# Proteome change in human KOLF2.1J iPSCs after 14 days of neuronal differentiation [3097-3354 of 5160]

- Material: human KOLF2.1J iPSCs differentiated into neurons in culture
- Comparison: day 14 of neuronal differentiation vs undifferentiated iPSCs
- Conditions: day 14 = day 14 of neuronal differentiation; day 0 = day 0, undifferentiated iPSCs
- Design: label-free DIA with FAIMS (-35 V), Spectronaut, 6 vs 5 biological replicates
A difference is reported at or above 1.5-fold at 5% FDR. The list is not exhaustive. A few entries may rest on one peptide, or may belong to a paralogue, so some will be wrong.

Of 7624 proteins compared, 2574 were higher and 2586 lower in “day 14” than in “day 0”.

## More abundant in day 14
gene_name	protein	fold_change
PRKAB2	5'-AMP-activated protein kinase subunit beta-2	2.7×
VAPB	Vesicle-associated membrane protein-associated protein B/C	2.7×
NDUFB5	NADH dehydrogenase [ubiquinone] 1 beta subcomplex subunit 5, mitochondrial	2.7×
MPDU1	Mannose-P-dolichol utilization defect 1 protein	2.7×
ACTR3B	Actin-related protein 3B	2.7×
PIGA	Phosphatidylinositol N-acetylglucosaminyltransferase subunit A	2.7×
PFN1	Profilin-1	2.7×
HSPA1L	Heat shock 70 kDa protein 1-like	2.7×
FAM110A	Protein FAM110A	2.7×
ARPC4	Actin-related protein 2/3 complex subunit 4	2.7×
VCPKMT	Protein N-lysine methyltransferase METTL21D	2.7×
ASRGL1	Isoaspartyl peptidase/L-asparaginase	2.7×
FMNL2	Formin-like protein 2	2.7×
ACSF3	Malonate--CoA ligase ACSF3, mitochondrial	2.7×
IPO13	Importin-13	2.7×
FLOT1	Flotillin-1	2.7×
DIS3L2	DIS3-like exonuclease 2	2.7×
HSD17B11	Estradiol 17-beta-dehydrogenase 11	2.7×
MARK3	MAP/microtubule affinity-regulating kinase 3	2.7×
ZNF316	Zinc finger protein 316	2.7×
IGF1R	Insulin-like growth factor 1 receptor	2.7×
TXN	Thioredoxin	2.7×
RASGRP2	RAS guanyl-releasing protein 2	2.7×
ATP5F1A	ATP synthase F(1) complex subunit alpha, mitochondrial	2.7×
FHOD3	FH1/FH2 domain-containing protein 3	2.7×
MAP7D1	MAP7 domain-containing protein 1	2.7×
ZNFX1	NFX1-type zinc finger-containing protein 1	2.7×
C5orf24	UPF0461 protein C5orf24	2.7×
ARPC3	Actin-related protein 2/3 complex subunit 3	2.7×
GDE1	Glycerophosphodiester phosphodiesterase 1	2.7×
SEC22A	Vesicle-trafficking protein SEC22a	2.7×
DNM1L	Dynamin-1-like protein	2.7×
ATP5PO	ATP synthase peripheral stalk subunit OSCP, mitochondrial	2.7×
GABARAP	Gamma-aminobutyric acid receptor-associated protein	2.7×
NAGA	Alpha-N-acetylgalactosaminidase	2.7×
URGCP	Up-regulator of cell proliferation	2.7×
LYPLA2	Acyl-protein thioesterase 2	2.7×
ASPHD2	Aspartate beta-hydroxylase domain-containing protein 2	2.7×
LIN28B	Lin-28 homolog B	2.7×
H1-4	Histone H1.4	2.7×
KIF5A	Kinesin heavy chain isoform 5A	2.7×
ARL2BP	ADP-ribosylation factor-like protein 2-binding protein	2.7×
PRICKLE2	Prickle-like protein 2	2.6×
TECPR2	Tectonin beta-propeller repeat-containing protein 2	2.6×
SERPINB8	Serpin B8	2.6×
ERO1A	ERO1-like protein alpha	2.6×
ATRN	Attractin	2.6×
NDUFB4	NADH dehydrogenase [ubiquinone] 1 beta subcomplex subunit 4	2.6×
ARHGAP32	Rho GTPase-activating protein 32	2.6×
TACC2	Transforming acidic coiled-coil containing protein 2	2.6×
MTMR9	Myotubularin-related protein 9	2.6×
GLOD4	Glyoxalase domain-containing protein 4	2.6×
FN3KRP	Ketosamine-3-kinase	2.6×
CD55	Complement decay-accelerating factor	2.6×
HGS	Hepatocyte growth factor-regulated tyrosine kinase substrate	2.6×
C2CD4C	C2 calcium-dependent domain-containing protein 4C	2.6×
CKMT1A	Creatine kinase U-type, mitochondrial	2.6×
NDUFAF4	NADH dehydrogenase [ubiquinone] 1 alpha subcomplex assembly factor 4	2.6×
HTRA2	Serine protease HTRA2, mitochondrial	2.6×
HACD3	Very-long-chain (3R)-3-hydroxyacyl-CoA dehydratase 3	2.6×
ASL	Argininosuccinate lyase	2.6×
KLHL24	Kelch-like protein 24	2.6×
MTHFR	Methylenetetrahydrofolate reductase (NADPH)	2.6×
H7C0C1	ATP synthase peripheral stalk subunit OSCP, mitochondrial	2.6×
RBBP9	Serine hydrolase RBBP9	2.6×
TTYH3	Protein tweety homolog 3	2.6×
ANKFY1	Rabankyrin-5	2.6×
PDZD11	PDZ domain-containing protein 11	2.6×
ATP6V0D1	V-type proton ATPase subunit d 1	2.6×
PANK4	4'-phosphopantetheine phosphatase	2.6×
TADA2B	Transcriptional adapter 2-beta	2.6×
MAPK8IP1	C-Jun-amino-terminal kinase-interacting protein 1	2.6×
RAB10	Ras-related protein Rab-10	2.6×
KDM5A	Lysine-specific demethylase 5A	2.6×
SH2B2	SH2B adapter protein 2	2.6×
PRKAA1	5'-AMP-activated protein kinase catalytic subunit alpha-1	2.6×
PYROXD1	Pyridine nucleotide-disulfide oxidoreductase domain-containing protein 1	2.6×
NDUFA12	NADH dehydrogenase [ubiquinone] 1 alpha subcomplex subunit 12	2.6×
CLK3	Dual specificity protein kinase CLK3	2.6×
TOR2A	Torsin-2A	2.6×
SRC	Proto-oncogene tyrosine-protein kinase Src	2.6×
TIPRL	TIP41-like protein	2.6×
ACVR1	Activin receptor type-1	2.6×
FXR2	RNA-binding protein FXR2	2.6×
ATP5MG	ATP synthase F(0) complex subunit g, mitochondrial	2.6×
TMED8	Protein TMED8	2.6×
SARS1	Serine--tRNA ligase, cytoplasmic	2.6×
PRKCB	Protein kinase C beta type	2.6×
PLEKHA3	Pleckstrin homology domain-containing family A member 3	2.6×
DOCK2	Dedicator of cytokinesis protein 2	2.6×
TOLLIP	Toll-interacting protein	2.6×
SH2B1	SH2B adapter protein 1	2.6×
SYNRG	Synergin gamma	2.6×
ROR2	Tyrosine-protein kinase transmembrane receptor ROR2	2.6×
SH3BGRL2	SH3 domain-binding glutamic acid-rich-like protein 2	2.6×
TPGS1	Tubulin polyglutamylase complex subunit 1	2.6×
CLASP1	CLIP-associating protein 1	2.6×
ZNF777	Zinc finger protein 777	2.5×
BACC1	BPTF-associated chromatin complex component 1	2.5×
CAMSAP1	Calmodulin-regulated spectrin-associated protein 1	2.5×
CHMP6	Charged multivesicular body protein 6	2.5×
TATDN3	Deoxyribonuclease TATDN3	2.5×
TRAF3	TNF receptor-associated factor 3	2.5×
CAPZA2	F-actin-capping protein subunit alpha-2	2.5×
RAB11FIP5	Rab11 family-interacting protein 5	2.5×
PPME1	Protein phosphatase methylesterase 1	2.5×
FRK	Tyrosine-protein kinase FRK	2.5×
TMEM43	Transmembrane protein 43	2.5×
MSI1	RNA-binding protein Musashi homolog 1	2.5×
SLC12A6	Solute carrier family 12 member 6	2.5×
EGLN1	Egl nine homolog 1	2.5×
GNG4	Guanine nucleotide-binding protein G(I)/G(S)/G(O) subunit gamma-4	2.5×
NDUFB7	NADH dehydrogenase [ubiquinone] 1 beta subcomplex subunit 7	2.5×
PC	Pyruvate carboxylase, mitochondrial	2.5×
LIPE	Hormone-sensitive lipase	2.5×
INPP5A	Inositol polyphosphate-5-phosphatase A	2.5×
TNFRSF10B	Tumor necrosis factor receptor superfamily member 10B	2.5×
ZFYVE19	Abscission/NoCut checkpoint regulator	2.5×
NDUFV1	NADH dehydrogenase [ubiquinone] flavoprotein 1, mitochondrial	2.5×
D2HGDH	D-2-hydroxyglutarate dehydrogenase, mitochondrial	2.5×
OXSR1	Serine/threonine-protein kinase OSR1	2.5×
ELAC1	Zinc phosphodiesterase ELAC protein 1	2.5×
GRB2	Growth factor receptor-bound protein 2	2.5×
LRCH2	Leucine-rich repeat and calponin homology domain-containing protein 2	2.5×
SERPINB1	Leukocyte elastase inhibitor	2.5×
WDR45	WD repeat domain phosphoinositide-interacting protein 4	2.5×
PCDHA12	Protocadherin alpha-12	2.5×
DKK3	Dickkopf-related protein 3	2.5×
MTCL2	Microtubule cross-linking factor 2	2.5×

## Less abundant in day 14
gene	protein_name	fold_change
CBR1	Carbonyl reductase [NADPH] 1	2.4×
TCEAL2	Transcription elongation factor A protein-like 2	2.4×
ZC3H4	Zinc finger CCCH domain-containing protein 4	2.4×
CWF19L1	CWF19-like protein 1	2.4×
DDX49	Probable ATP-dependent RNA helicase DDX49	2.3×
ABHD14A-ACY1	Aminoacylase-1	2.3×
EML5	Echinoderm microtubule-associated protein-like 5	2.3×
ADAT2	tRNA-specific adenosine deaminase 2	2.3×
TFPT	TCF3 fusion partner	2.3×
ERCC6L	DNA excision repair protein ERCC-6-like	2.3×
ZNF687	Zinc finger protein 687	2.3×
TMEM214	Transmembrane protein 214	2.3×
ALDOC	Fructose-bisphosphate aldolase C	2.3×
INTS4	Integrator complex subunit 4	2.3×
NUMB	Protein numb homolog	2.3×
GART	Trifunctional purine biosynthetic protein adenosine-3	2.3×
DUS3L	tRNA-dihydrouridine(47) synthase [NAD(P)(+)]-like	2.3×
SRRT	Serrate RNA effector molecule homolog	2.3×
GLDC	Glycine dehydrogenase (decarboxylating), mitochondrial	2.3×
PDZD4	PDZ domain-containing protein 4	2.3×
SAXO3	Stabilizer of axonemal microtubules 3	2.3×
ZNF277	Zinc finger protein 277	2.3×
MTG2	Mitochondrial ribosome-associated GTPase 2	2.3×
ACTR5	Actin-related protein 5	2.3×
PFAS	Phosphoribosylformylglycinamidine synthase	2.3×
ARMCX2	Armadillo repeat-containing X-linked protein 2	2.3×
RPS4Y1	Small ribosomal subunit protein eS4, Y isoform 1	2.3×
CWC25	Pre-mRNA-splicing factor CWC25 homolog	2.3×
WDR35	WD repeat-containing protein 35	2.3×
CHD8	Chromodomain-helicase-DNA-binding protein 8	2.3×
SCAMP2	Secretory carrier-associated membrane protein 2	2.3×
ZC3HC1	Zinc finger C3HC-type protein 1	2.3×
DHX8	ATP-dependent RNA helicase DHX8	2.3×
TRMT112	Multifunctional methyltransferase subunit TRM112-like protein	2.3×
ARV1	Protein ARV1	2.3×
ZNF84	Zinc finger protein 84	2.3×
ZGPAT	Zinc finger CCCH-type with G patch domain-containing protein	2.3×
CENPVL3	Centromere protein V-like protein 3	2.3×
OARD1	ADP-ribose glycohydrolase OARD1	2.3×
PARD6B	Partitioning defective 6 homolog beta	2.3×
COQ8B	Atypical kinase COQ8B, mitochondrial	2.3×
DHPS	Deoxyhypusine synthase	2.3×
FKBP4	Peptidyl-prolyl cis-trans isomerase FKBP4	2.3×
HPS3	BLOC-2 complex member HPS3	2.3×
INTS15	Integrator complex subunit 15	2.3×
PNMA3	Paraneoplastic antigen Ma3	2.3×
IFT81	Intraflagellar transport protein 81 homolog	2.3×
INTS14	Integrator complex subunit 14	2.3×
YY1	Transcriptional repressor protein YY1	2.3×
CDAN1	Codanin-1	2.3×
TRIM24	Transcription intermediary factor 1-alpha	2.3×
DAB1	Disabled homolog 1	2.3×
AP3B1	AP-3 complex subunit beta-1	2.3×
WDR45B	WD repeat domain phosphoinositide-interacting protein 3	2.3×
REEP4	Receptor expression-enhancing protein 4	2.3×
GABPB1	GA-binding protein subunit beta-1	2.3×
GRSF1	G-rich sequence factor 1	2.3×
PRR12	Proline-rich protein 12	2.3×
RPS2	Small ribosomal subunit protein uS5	2.3×
DHX16	Pre-mRNA-splicing factor ATP-dependent RNA helicase DHX16	2.3×
ARMC6	Armadillo repeat-containing protein 6	2.3×
CHORDC1	Cysteine and histidine-rich domain-containing protein 1	2.3×
POLRMT	DNA-directed RNA polymerase, mitochondrial	2.3×
POLR1B	DNA-directed RNA polymerase I subunit RPA2	2.3×
RPS7	Small ribosomal subunit protein eS7	2.3×
GALNT1	Polypeptide N-acetylgalactosaminyltransferase 1	2.3×
CHD4	Chromodomain-helicase-DNA-binding protein 4	2.3×
HPRT1	Hypoxanthine-guanine phosphoribosyltransferase	2.3×
ANAPC1	Anaphase-promoting complex subunit 1	2.3×
TRPT1	tRNA 2'-phosphotransferase 1	2.3×
CXXC5	CXXC finger protein 5	2.3×
DOCK1	Dedicator of cytokinesis protein 1	2.3×
PABPC1	Polyadenylate-binding protein 1	2.3×
ZFP82	Zinc finger protein 82 homolog	2.3×
CBX3	Chromobox protein homolog 3	2.3×
EIF3F	Eukaryotic translation initiation factor 3 subunit F	2.3×
P4HA2	Prolyl 4-hydroxylase subunit alpha-2	2.3×
SETDB1	Histone-lysine N-methyltransferase SETDB1	2.3×
CTR9	RNA polymerase-associated protein CTR9 homolog	2.3×
YEATS2	YEATS domain-containing protein 2	2.3×
MKI67	Proliferation marker protein Ki-67	2.3×
GTF2H4	General transcription factor IIH subunit 4	2.3×
KAT8	Histone acetyltransferase KAT8	2.3×
AHCTF1	Protein ELYS	2.3×
BRCA2	Breast cancer type 2 susceptibility protein	2.3×
SLC49A4	Solute carrier family 49 member 4	2.3×
ZNF114	Zinc finger protein 114	2.3×
RPAP1	RNA polymerase II-associated protein 1	2.3×
GPRC5B	G-protein coupled receptor family C group 5 member B	2.3×
POLR2C	DNA-directed RNA polymerase II subunit RPB3	2.3×
UTP11	Probable U3 small nucleolar RNA-associated protein 11	2.3×
UXT	Protein UXT	2.3×
REXO4	RNA exonuclease 4	2.3×
SF3A1	Splicing factor 3A subunit 1	2.3×
XPO5	Exportin-5	2.3×
TCEA1	Transcription elongation factor A protein 1	2.3×
C3orf38	Uncharacterized protein C3orf38	2.3×
ERCC2	General transcription and DNA repair factor IIH helicase subunit XPD	2.3×
ITSN2	Intersectin-2	2.3×
VRK1	Serine/threonine-protein kinase VRK1	2.3×
NUP37	Nucleoporin Nup37	2.2×
LEO1	RNA polymerase-associated protein LEO1	2.2×
BTBD10	BTB/POZ domain-containing protein 10	2.2×
DHRSX	Polyprenol dehydrogenase	2.2×
LSM14A	Protein LSM14 homolog A	2.2×
POLR3A	DNA-directed RNA polymerase III subunit RPC1	2.2×
NUDCD1	NudC domain-containing protein 1	2.2×
LYRM1	LYR motif-containing protein 1	2.2×
FLNB	Filamin-B	2.2×
ACTR8	Actin-related protein 8	2.2×
FIP1L1	Pre-mRNA 3'-end-processing factor FIP1	2.2×
PIAS4	E3 SUMO-protein ligase PIAS4	2.2×
QPCTL	Glutaminyl-peptide cyclotransferase-like protein	2.2×
ZRANB2	Zinc finger Ran-binding domain-containing protein 2	2.2×
XKR8	XK-related protein 8	2.2×
FBL	rRNA 2'-O-methyltransferase fibrillarin	2.2×
AMBRA1	Activating molecule in BECN1-regulated autophagy protein 1	2.2×
RUSC1	AP-4 complex accessory subunit RUSC1	2.2×
EXOSC8	Exosome complex component RRP43	2.2×
GTPBP10	GTP-binding protein 10	2.2×
RPS6KA1	Ribosomal protein S6 kinase alpha-1	2.2×
PRKD2	Serine/threonine-protein kinase D2	2.2×
CLP1	Polyribonucleotide 5'-hydroxyl-kinase Clp1	2.2×
TARS1	Threonine--tRNA ligase 1, cytoplasmic	2.2×
ILRUN	Protein ILRUN	2.2×
NFKBIB	NF-kappa-B inhibitor beta	2.2×
PDCD10	Programmed cell death protein 10	2.2×
ARMCX4	Armadillo repeat-containing X-linked protein 4	2.2×
SLC6A8	Sodium- and chloride-dependent creatine transporter 1	2.2×